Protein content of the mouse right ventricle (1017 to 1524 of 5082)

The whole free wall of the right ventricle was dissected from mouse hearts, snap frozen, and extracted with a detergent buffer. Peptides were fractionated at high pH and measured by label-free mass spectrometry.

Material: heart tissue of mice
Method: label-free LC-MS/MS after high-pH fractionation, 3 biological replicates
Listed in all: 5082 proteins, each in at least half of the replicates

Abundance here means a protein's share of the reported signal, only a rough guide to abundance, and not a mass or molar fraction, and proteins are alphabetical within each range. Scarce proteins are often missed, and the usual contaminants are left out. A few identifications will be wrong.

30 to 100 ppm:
symbol	description
Aamdc	Mth938 domain-containing protein
Abcb7	Iron-sulfur clusters transporter ABCB7, mitochondrial
Abce1	ATP-binding cassette sub-family E member 1
Abhd14b	abhydrolase domain containing 14b
Abracl	ABRA C-terminal like
Acot7	Cytosolic acyl coenzyme A thioester hydrolase
Acp1	Low molecular weight phosphotyrosine protein phosphatase
Acp6	Lysophosphatidic acid phosphatase type 6
Actr2	Actin-related protein 2
Acy1	aminoacylase 1
Acy3	N-acyl-aromatic-L-amino acid amidohydrolase (carboxylate-forming)
Add1	Alpha-adducin
Adh1	Alcohol dehydrogenase 1
Afm	Afamin
Agk	Acylglycerol kinase, mitochondrial
Ago2	Protein argonaute-2
Ahsa1	Activator of 90 kDa heat shock protein ATPase homolog 1
Aimp2	Aminoacyl tRNA synthase complex-interacting multifunctional protein 2
Akap12	A-kinase anchor protein 12
Aldh1l2	Mitochondrial 10-formyltetrahydrofolate dehydrogenase
Aldh7a1	Alpha-aminoadipic semialdehyde dehydrogenase
Aldh9a1	4-trimethylaminobutyraldehyde dehydrogenase
Aldoc	Fructose-bisphosphate aldolase C
Ampd3	AMP deaminase 3
Ank2	Ankyrin-2
Ank3	Ankyrin-3
Ap2a2	AP-2 complex subunit alpha-2
Apeh	acylpeptide hydrolase
Apmap	Adipocyte plasma membrane-associated protein
Appl1	DCC-interacting protein 13-alpha
Arhgap1	Rho GTPase activating protein 1
Arhgdib	Rho GDP-dissociation inhibitor 2
Armc1	Armadillo repeat-containing protein 1
Arpc1b	Actin-related protein 2/3 complex subunit 1B
Arpc3	Actin-related protein 2/3 complex subunit 3
Arpc4	Actin-related protein 2/3 complex subunit 4
Art3	ADP-ribosyltransferase 3
Atl2	Atlastin-2
Atp2b1	Plasma membrane calcium-transporting ATPase 1
Atp6v1a	V-type proton ATPase catalytic subunit A
Atp6v1b2	V-type proton ATPase subunit B, brain isoform
Atpaf1	ATP synthase mitochondrial F1 complex assembly factor 1
B2m	Beta-2-microglobulin
Bag6	Large proline-rich protein BAG6
Bcap31	B-cell receptor-associated protein 31
Bckdk	Branched-chain alpha-ketoacid dehydrogenase kinase
Bola1	BolA-like protein 1
Btf3	Transcription factor BTF3
Bzw2	eIF5-mimic protein 1
C4b	Complement C4-B
C5	Complement C5
C8a	Complement component C8 alpha chain
C8b	Complement component C8 beta chain
C9	Complement component C9
Cacybp	Calcyclin-binding protein
Camk2g	Calcium/calmodulin-dependent protein kinase type II subunit gamma
Capg	capping protein (actin filament), gelsolin-like
Capn1	Calpain-1 catalytic subunit
Capns1	Calpain small subunit 1
Caprin1	Caprin-1
Cars2	cysteinyl-tRNA synthetase 2 (mitochondrial)(putative)
Cav3	Caveolin-3
Cbr2	Carbonyl reductase [NADPH] 2
Ccdc127	Coiled-coil domain-containing protein 127
Ccdc25	Coiled-coil domain-containing protein 25
Ccdc51	Mitochondrial potassium channel
Cdc37	Hsp90 co-chaperone Cdc37
Cdh2	Cadherin-2
Cdv3	Protein CDV3
Cfd	Complement factor D
Cfi	Complement factor I
Chchd6	MICOS complex subunit Mic25
Chchd7	Coiled-coil-helix-coiled-coil-helix domain-containing protein 7
Chmp1a	Charged multivesicular body protein 1a
Chmp4b	Charged multivesicular body protein 4b
Chordc1	Cysteine and histidine-rich domain-containing protein 1
Ciapin1	Anamorsin
Ckap5	cytoskeleton associated protein 5
Clasp1	CLIP associating protein 1
Clic1	Chloride intracellular channel protein 1
Clint1	clathrin interactor 1
Clpb	Mitochondrial disaggregase
Cmc1	COX assembly mitochondrial protein homolog
Cmpk1	cytidine monophosphate (UMP-CMP) kinase 1
Cnpy2	Protein canopy homolog 2
Coa3	Cytochrome c oxidase assembly factor 3 homolog, mitochondrial
Coa7	Cytochrome c oxidase assembly factor 7
Comt	Catechol O-methyltransferase
Copb1	Coatomer subunit beta
Copb2	Coatomer subunit beta'
Copg1	Coatomer subunit gamma-1
Cops3	COP9 signalosome complex subunit 3
Cops6	COP9 signalosome complex subunit 6
Coro1a	Coronin-1A
Coro1b	Coronin-1B
Coro1c	Coronin-1C
Cpox	Oxygen-dependent coproporphyrinogen-III oxidase, mitochondrial
Csde1	Cold shock domain-containing protein E1
Cse1l	Exportin-2
Csnk2a1	Casein kinase II subunit alpha
Cspg4	Chondroitin sulfate proteoglycan 4
Csrp2	Cysteine and glycine-rich protein 2
Cst3	Cystatin-C
Cstb	Cystatin-B
Ctbp1	C-terminal-binding protein 1
Ctnna3	Catenin alpha-3
Ctnnb1	Catenin beta-1
Ctnnd1	Catenin delta-1
Cul1	Cullin-1
Cyb5a	Cytochrome b5
Cyb5b	Cytochrome b5 type B
Cygb	Cytoglobin
Dap3	death associated protein 3
Dazap1	DAZ-associated protein 1
Dcn	Decorin
Dctn3	Dynactin subunit 3
Ddah2	Putative hydrolase DDAH2
Ddost	Dolichyl-diphosphooligosaccharide--protein glycosyltransferase 48 kDa subunit
Ddx19a	ATP-dependent RNA helicase DDX19A
Ddx6	Probable ATP-dependent RNA helicase DDX6
Dhdh	Trans-1,2-dihydrobenzene-1,2-diol dehydrogenase
Dhodh	dihydroorotate dehydrogenase
Dhrs1	Dehydrogenase/reductase SDR family member 1
Dhrs7c	Dehydrogenase/reductase SDR family member 7C
Dmac2l	ATP synthase subunit s, mitochondrial
Dnajb4	DnaJ homolog subfamily B member 4
Dnajc19	DnaJ (Hsp40) homolog, subfamily C, member 19
Dnajc8	DnaJ homolog subfamily C member 8
Dpp3	Dipeptidyl peptidase 3
Dsg2	Desmoglein-2
Dtna	dystrobrevin alpha
Dusp3	Dual specificity protein phosphatase 3
Dut	Deoxyuridine 5'-triphosphate nucleotidohydrolase
Dync1i2	Cytoplasmic dynein 1 intermediate chain 2
Echdc2	Enoyl-CoA hydratase domain-containing protein 2, mitochondrial
Ecsit	ECSIT homolog (Drosophila)
Eea1	Early endosome antigen 1
Efhd2	EF hand domain containing 2
Egfr	Epidermal growth factor receptor
Ehbp1l1	EH domain binding protein 1-like 1
Ehhadh	Peroxisomal bifunctional enzyme
Eif2a	Eukaryotic translation initiation factor 2A
Eif2s2	Eukaryotic translation initiation factor 2 subunit 2
Eif3b	Eukaryotic translation initiation factor 3 subunit B
Eif3c	Eukaryotic translation initiation factor 3 subunit C
Eif3d	Eukaryotic translation initiation factor 3 subunit D
Eif3f	Eukaryotic translation initiation factor 3 subunit F
Eif3g	Eukaryotic translation initiation factor 3 subunit G
Eif3h	Eukaryotic translation initiation factor 3 subunit H
Eif3i	Eukaryotic translation initiation factor 3 subunit I
Eif3j1/Eif3j2	Eukaryotic translation initiation factor 3 subunit J-A
Eif4a2	Eukaryotic initiation factor 4A-II
Eif4b	Eukaryotic translation initiation factor 4B
Eif4e	Eukaryotic translation initiation factor 4E
Eif4g2	eukaryotic translation initiation factor 4, gamma 2
Eif4h	Eukaryotic translation initiation factor 4H
Eif5	Eukaryotic translation initiation factor 5
Eml1	Echinoderm microtubule-associated protein-like 1
Eml2	Echinoderm microtubule-associated protein-like 2
Epb41l2	Band 4.1-like protein 2
Ephx1	Epoxide hydrolase 1
Erp44	Endoplasmic reticulum resident protein 44
Esyt1	Extended synaptotagmin-1
Etf1	Eukaryotic peptide chain release factor subunit 1
Etfrf1	Electron transfer flavoprotein regulatory factor 1
Fah	Fumarylacetoacetase
Fam210a	Protein FAM210A
Farsa	Phenylalanine--tRNA ligase alpha subunit
Fasn	Fatty acid synthase
Fdx1	Adrenodoxin, mitochondrial
Fhod3	FH1/FH2 domain-containing protein 3
Flot1	Flotillin-1
Flot2	Flotillin-2
Fscn1	Fascin
Fubp1	far upstream element (FUSE) binding protein 1
Fxn	Frataxin, mitochondrial
Gadd45gip1	Large ribosomal subunit protein mL64
Ganab	Neutral alpha-glucosidase AB
Gda	Guanine deaminase
Gfm2	Ribosome-releasing factor 2, mitochondrial
Gimap4	GTPase IMAP family member 4
Glrx	Glutaredoxin-1
Gls	Glutaminase kidney isoform, mitochondrial
Gm5884	predicted pseudogene 5884
Gmfb	Glia maturation factor beta
Gmps	GMP synthase [glutamine-hydrolyzing]
Gnas	Guanine nucleotide-binding protein G(s) subunit alpha isoforms XLas
Gnb1	Guanine nucleotide-binding protein G(I)/G(S)/G(T) subunit beta-1
Gng12	Guanine nucleotide-binding protein G(I)/G(S)/G(O) subunit gamma-12
Gng5	Guanine nucleotide-binding protein G(I)/G(S)/G(O) subunit gamma-5
Golgb1	golgi autoantigen, golgin subfamily b, macrogolgin 1
Gpcpd1	Glycerophosphocholine phosphodiesterase GPCPD1
Gps1	G protein pathway suppressor 1
Grb2	Growth factor receptor-bound protein 2
Grn	granulin
Gsk3b	Glycogen synthase kinase-3 beta
Gsr	Glutathione reductase, mitochondrial
Gstm5	Glutathione S-transferase Mu 5
Gstm7	Glutathione S-transferase Mu 7
Gvin1	Interferon-induced very large GTPase 1
H1-1	Histone H1.1
H1-5	Histone H1.5
H2-Q10	H-2 class I histocompatibility antigen, Q10 alpha chain
H3c1	Histone H3.1
Hdgf	Hepatoma-derived growth factor
Hectd1	HECT domain containing 1
Hhatl	Protein-cysteine N-palmitoyltransferase HHAT-like protein
Hmgb2	High mobility group protein B2
Hmox2	Heme oxygenase 2
Hnrnpa0	Heterogeneous nuclear ribonucleoprotein A0
Hnrnpab	heterogeneous nuclear ribonucleoprotein A/B
Hopx	Homeodomain-only protein
Hp	Haptoglobin
Hrg	histidine-rich glycoprotein
Hscb	HscB iron-sulfur cluster co-chaperone homolog (E. coli)
Hspa12b	Heat shock 70 kDa protein 12B
Hspb8	Heat shock protein beta-8
Htra2	Serine protease HTRA2, mitochondrial
Huwe1	HECT, UBA and WWE domain containing 1
Iars1	Isoleucine--tRNA ligase, cytoplasmic
Ide	insulin degrading enzyme
Igf2r	Cation-independent mannose-6-phosphate receptor
Impdh2	Inosine-5'-monophosphate dehydrogenase 2
Inhca	Inhibitor of carbonic anhydrase
Inppl1	Phosphatidylinositol 3,4,5-trisphosphate 5-phosphatase 2
Ipo5	Importin-5
Isca1	Iron-sulfur cluster assembly 1 homolog, mitochondrial
Isca2	Iron-sulfur cluster assembly 2 homolog, mitochondrial
Iscu	Iron-sulfur cluster assembly enzyme ISCU
Isoc1	Isochorismatase domain-containing protein 1
Itga6	Integrin alpha-6
Itih4	inter alpha-trypsin inhibitor, heavy chain 4
Kank2	KN motif and ankyrin repeat domain-containing protein 2
Khdrbs1	KH domain-containing, RNA-binding, signal transduction-associated protein 1
Khsrp	Far upstream element-binding protein 2
Kpna3	Importin subunit alpha-4
L3hypdh	Trans-L-3-hydroxyproline dehydratase
Lactb2	Endoribonuclease LACTB2
Lama4	Laminin subunit alpha-4
Lars1	Leucine--tRNA ligase, cytoplasmic
Lars2	Probable leucine--tRNA ligase, mitochondrial
Ldhd	Probable D-lactate dehydrogenase, mitochondrial
Limch1	LIM and calponin homology domains-containing protein 1
Lman1	Protein ERGIC-53
Lnpep	Leucyl-cystinyl aminopeptidase
Lpp	Lipoma-preferred partner homolog
Lrba	LPS-responsive beige-like anchor
Lrg1	leucine-rich alpha-2-glycoprotein 1
Lrp1	low density lipoprotein receptor-related protein 1
Lrpap1	Alpha-2-macroglobulin receptor-associated protein
Lyrm4	LYR motif-containing protein 4
Lyrm7	Complex III assembly factor LYRM7
Lzic	Protein LZIC
Map2k1	Dual specificity mitogen-activated protein kinase kinase 1
Map2k4	Dual specificity mitogen-activated protein kinase kinase 4
Map7d1	MAP7 domain-containing protein 1
Mapk1	Mitogen-activated protein kinase 1
Mapk3	Mitogen-activated protein kinase 3
Mapre1	Microtubule-associated protein RP/EB family member 1
Mars1	Methionine--tRNA ligase, cytoplasmic
Mat2a	S-adenosylmethionine synthase isoform type-2
Matr3	Matrin-3
Mavs	Mitochondrial antiviral-signaling protein
Mbnl1	muscleblind-like 1 (Drosophila)
Mcur1	Mitochondrial calcium uniporter regulator 1
Memo1	mediator of cell motility 1
Metap2	Methionine aminopeptidase 2
Mff	Mitochondrial fission factor
Mipep	Mitochondrial intermediate peptidase
Mmab	Corrinoid adenosyltransferase MMAB
Mpp1	55 kDa erythrocyte membrane protein
Mpst	3-mercaptopyruvate sulfurtransferase
Mri1	Methylthioribose-1-phosphate isomerase
Mrpl1	mitochondrial ribosomal protein L1
Mrpl10	Large ribosomal subunit protein uL10m
Mrpl11	Large ribosomal subunit protein uL11m
Mrpl15	Large ribosomal subunit protein uL15m
Mrpl2	Large ribosomal subunit protein uL2m
Mrpl22	Large ribosomal subunit protein uL22m
Mrpl24	Large ribosomal subunit protein uL24m
Mrpl27	Large ribosomal subunit protein bL27m
Mrpl28	Large ribosomal subunit protein bL28m
Mrpl3	Large ribosomal subunit protein uL3m
Mrpl30	Large ribosomal subunit protein uL30m
Mrpl39	Large ribosomal subunit protein mL39
Mrpl4	Large ribosomal subunit protein uL4m
Mrpl41	Large ribosomal subunit protein mL41
Mrpl45	Large ribosomal subunit protein mL45
Mrpl46	Large ribosomal subunit protein mL46
Mrpl58	Large ribosomal subunit protein mL62
Mrpl9	Large ribosomal subunit protein bL9m
Mrps22	Small ribosomal subunit protein mS22
Mrps26	Small ribosomal subunit protein mS26
Mrps27	Small ribosomal subunit protein mS27
Mrps30	Large ribosomal subunit protein mL65
Mrps31	Small ribosomal subunit protein mS31
Mrps34	Small ribosomal subunit protein mS34
Mrps35	mitochondrial ribosomal protein S35
Mrps5	Small ribosomal subunit protein uS5m
Mrps7	Small ribosomal subunit protein uS7m
Mrps9	Small ribosomal subunit protein uS9m
Mt1	Metallothionein-1
Mtarc2	Mitochondrial amidoxime reducing component 2
Mtfr1l	Mitochondrial fission regulator 1-like
Myh15	myosin, heavy chain 15
Myl6	Myosin light polypeptide 6
Mylk	myosin, light polypeptide kinase
Myo18a	myosin XVIIIA
Myo1c	Unconventional myosin-Ic
Naa15	N(alpha)-acetyltransferase 15, NatA auxiliary subunit
Nae1	NEDD8-activating enzyme E1 regulatory subunit
Napa	Alpha-soluble NSF attachment protein
Ndufaf1	NADH dehydrogenase (ubiquinone) 1 alpha subcomplex, assembly factor 1
Nedd4	E3 ubiquitin-protein ligase NEDD4
Nhlrc2	NHL repeat-containing protein 2
Nid2	Nidogen-2
Nit1	Deaminated glutathione amidase
Nmnat3	Nicotinamide/nicotinic acid mononucleotide adenylyltransferase 3
Nol3	Nucleolar protein 3
Nomo1	BOS complex subunit NOMO1
Npepl1	Probable aminopeptidase NPEPL1
Npm1	Nucleophosmin
Nppa	Natriuretic peptides A
Nsf	Vesicle-fusing ATPase
Nt5dc3	5'-nucleotidase domain-containing protein 3
Nudc	Nuclear migration protein nudC
Nup133	Nuclear pore complex protein Nup133
Obsl1	obscurin-like 1
Opa3	Optic atrophy 3 protein homolog
Orm1	Alpha-1-acid glycoprotein 1
Otub1	Ubiquitin thioesterase OTUB1
Oxsr1	Serine/threonine-protein kinase OSR1
Pacsin3	Protein kinase C and casein kinase II substrate protein 3
Pafah1b2	Platelet-activating factor acetylhydrolase IB subunit alpha2
Pak2	Serine/threonine-protein kinase PAK 2
Palmd	palmdelphin
Pam16	Mitochondrial import inner membrane translocase subunit TIM16
Pank4	4'-phosphopantetheine phosphatase
Parvb	Beta-parvin
Pdap1	28 kDa heat- and acid-stable phosphoprotein
Pdcd5	Programmed cell death protein 5
Pdp1	pyruvate dehyrogenase phosphatase catalytic subunit 1
Pdpr	Pyruvate dehydrogenase phosphatase regulatory subunit, mitochondrial
Pdxk	Pyridoxal kinase
Pecam1	Platelet endothelial cell adhesion molecule
Pex19	Peroxisomal biogenesis factor 19
Phka1	Phosphorylase b kinase regulatory subunit alpha, skeletal muscle isoform
Phldb1	Pleckstrin homology-like domain family B member 1
Phospho1	Phosphoethanolamine/phosphocholine phosphatase
Phyh	Phytanoyl-CoA dioxygenase, peroxisomal
Picalm	Phosphatidylinositol-binding clathrin assembly protein
Pitpna	Phosphatidylinositol transfer protein alpha isoform
Plaa	Phospholipase A-2-activating protein
Plin2	Perilipin-2
Plin5	Perilipin-5
Pls3	Plastin-3
Pm20d2	Xaa-Arg dipeptidase
Pmm2	Phosphomannomutase 2
Pnp	purine-nucleoside phosphorylase
Podxl	Podocalyxin
Por	NADPH--cytochrome P450 reductase
Ppbp	pro-platelet basic protein
Ppip5k2	diphosphoinositol pentakisphosphate kinase 2
Ppm1a	Protein phosphatase 1A
Ppm1b	protein phosphatase 1B, magnesium dependent, beta isoform
Ppp1cb	Serine/threonine-protein phosphatase PP1-beta catalytic subunit
Ppp1r12b	protein phosphatase 1, regulatory (inhibitor) subunit 12B
Ppp1r2	Protein phosphatase inhibitor 2
Ppp1r7	Protein phosphatase 1 regulatory subunit 7
Ppp2r2a	Serine/threonine-protein phosphatase 2A 55 kDa regulatory subunit B alpha isoform
Ppp2r5a	Serine/threonine-protein phosphatase 2A 56 kDa regulatory subunit alpha isoform
Ppp5c	Serine/threonine-protein phosphatase 5
Prkaa2	5'-AMP-activated protein kinase catalytic subunit alpha-2
Prodh	Proline dehydrogenase 1, mitochondrial
Prpf19	Pre-mRNA-processing factor 19
Prx	periaxin
Psmb3	Proteasome subunit beta type-3
Psmb4	Proteasome subunit beta type-4
Psmb5	Proteasome subunit beta type-5
Psmb6	Proteasome subunit beta type-6
Psmb7	Proteasome subunit beta type-7
Psmd14	26S proteasome non-ATPase regulatory subunit 14
Psmd5	26S proteasome non-ATPase regulatory subunit 5
Psmd6	26S proteasome non-ATPase regulatory subunit 6
Psmd9	26S proteasome non-ATPase regulatory subunit 9
Ptges3	Prostaglandin E synthase 3
Ptms	Parathymosin
Ptrh2	Peptidyl-tRNA hydrolase 2, mitochondrial
Pura	Transcriptional activator protein Pur-alpha
Pyurf	Protein preY, mitochondrial
Rab2a	Ras-related protein Rab-2A
Rab5a	Ras-related protein Rab-5A
Ranbp1	Ran-specific GTPase-activating protein
Ranbp2	E3 SUMO-protein ligase RanBP2
Rcsd1	CapZ-interacting protein
Rdh13	Retinol dehydrogenase 13
Rdh14	Retinol dehydrogenase 14
Rhot1	Mitochondrial Rho GTPase 1
Rhot2	Mitochondrial Rho GTPase 2
Rnf114	E3 ubiquitin-protein ligase RNF114
Rnpep	Aminopeptidase B
Rock1	Rho-associated protein kinase 1
Romo1	Reactive oxygen species modulator 1
Rpl22	Large ribosomal subunit protein eL22
Rpl36a	Large ribosomal subunit protein eL42
Rpl37a	Large ribosomal subunit protein eL43
Rps15	Small ribosomal subunit protein uS19
Rps24	Small ribosomal subunit protein eS24
Rps27	Small ribosomal subunit protein eS27
Rps27l	Small ribosomal subunit protein eS27-like
Rras	Ras-related protein R-Ras
Rsu1	Ras suppressor protein 1
Rtn4	Reticulon-4
S100a13	Protein S100-A13
Sacm1l	Phosphatidylinositol-3-phosphatase SAC1
Samhd1	Deoxynucleoside triphosphate triphosphohydrolase SAMHD1
Sar1a	SAR1 gene homolog A (S. cerevisiae)
Sars	seryl-aminoacyl-tRNA synthetase
Sco1	Protein SCO1 homolog, mitochondrial
Scrn2	Secernin-2
Scrn3	Secernin-3
Sdr39u1	Epimerase family protein SDR39U1
Sec23a	Protein transport protein Sec23A
Septin11	Septin-11
Septin8	Septin-8
Septin9	Septin-9
Serhl	Serine hydrolase-like protein
Serpinb1a	Leukocyte elastase inhibitor A
Serpinb6b	serine (or cysteine) peptidase inhibitor, clade B, member 6b
Serpinf2	Alpha-2-antiplasmin
Sgcg	Gamma-sarcoglycan
Sh3glb1	Endophilin-B1
Sh3glb2	Endophilin-B2
Sh3kbp1	SH3 domain-containing kinase-binding protein 1
Skp1	S-phase kinase-associated protein 1
Slc12a7	Solute carrier family 12 member 7
Slc16a1	Monocarboxylate transporter 1
Slc25a42	Mitochondrial coenzyme A transporter SLC25A42
Slc27a1	Long-chain fatty acid transport protein 1
Slk	STE20-like serine/threonine-protein kinase
Snx2	Sorting nexin-2
Snx3	sorting nexin 3
Snx5	Sorting nexin-5
Sorbs1	sorbin and SH3 domain containing 1
Sord	Sorbitol dehydrogenase
Spag9	C-Jun-amino-terminal kinase-interacting protein 4
Spg7	Mitochondrial inner membrane m-AAA protease component paraplegin
Spryd4	SPRY domain-containing protein 4
Sqor	Sulfide:quinone oxidoreductase, mitochondrial
Sri	Sorcin
Srsf3	Serine/arginine-rich splicing factor 3
Ssbp1	Single-stranded DNA-binding protein, mitochondrial
Stat3	Signal transducer and activator of transcription 3
Stat5b	Signal transducer and activator of transcription 5B
Stk39	STE20/SPS1-related proline-alanine-rich protein kinase
Stom	Stomatin
Strap	Serine-threonine kinase receptor-associated protein
Sugt1	Protein SGT1 homolog
Supv3l1	ATP-dependent RNA helicase SUPV3L1, mitochondrial
Syne2	Nesprin-2
Tardbp	TAR DNA-binding protein 43
Tars1	Threonine--tRNA ligase 1, cytoplasmic
Tars3	Threonine--tRNA ligase 2, cytoplasmic
Tbc1d4	TBC1 domain family, member 4
Tbca	Tubulin-specific chaperone A
Tigar	Fructose-2,6-bisphosphatase TIGAR
Tjp1	Tight junction protein 1
Tmod1	Tropomodulin-1
Tmpo	Lamina-associated polypeptide 2, isoforms alpha/zeta
Tnni3k	Serine/threonine-protein kinase TNNI3K
Tollip	Toll-interacting protein
Tom1l2	TOM1-like protein 2
Tomm20	Mitochondrial import receptor subunit TOM20 homolog
Tomm5	Mitochondrial import receptor subunit TOM5 homolog
Tpm3-rs7	tropomyosin 3, related sequence 7
Tppp	Tubulin polymerization-promoting protein
Tpr	Nucleoprotein TPR
Trim28	Transcription intermediary factor 1-beta
Trim54	Tripartite motif-containing protein 54
Trim55	Tripartite motif-containing 55
Trip10	Cdc42-interacting protein 4
Ttc38	Tetratricopeptide repeat protein 38
Tubb2b	Tubulin beta-2B chain
Txndc17	Thioredoxin domain-containing protein 17
Uba3	NEDD8-activating enzyme E1 catalytic subunit
Ube2d3	Ubiquitin-conjugating enzyme E2 D3
Ube2m	NEDD8-conjugating enzyme Ubc12
Ubr4	E3 ubiquitin-protein ligase UBR4
Ubxn1	UBX domain protein 1
Uchl1	Ubiquitin carboxyl-terminal hydrolase isozyme L1
Ucp3	Putative mitochondrial transporter UCP3
Ufd1	Ubiquitin recognition factor in ER-associated degradation protein 1
Uggt1	UDP-glucose:glycoprotein glucosyltransferase 1
Upf1	Regulator of nonsense transcripts 1
Uso1	General vesicular transport factor p115
Usp15	Ubiquitin carboxyl-terminal hydrolase 15
Usp9x	ubiquitin specific peptidase 9, X chromosome
Vamp3	Vesicle-associated membrane protein 3
Vars1	Valine--tRNA ligase
Vps13c	Intermembrane lipid transfer protein VPS13C
Vps26a	Vacuolar protein sorting-associated protein 26A
Vps29	Vacuolar protein sorting-associated protein 29
Vta1	Vacuolar protein sorting-associated protein VTA1 homolog
Vtn	Vitronectin
Xpnpep1	X-prolyl aminopeptidase (aminopeptidase P) 1, soluble
Yars1	Tyrosine--tRNA ligase, cytoplasmic
Ybx3	Y-box-binding protein 3
Zyx	Zyxin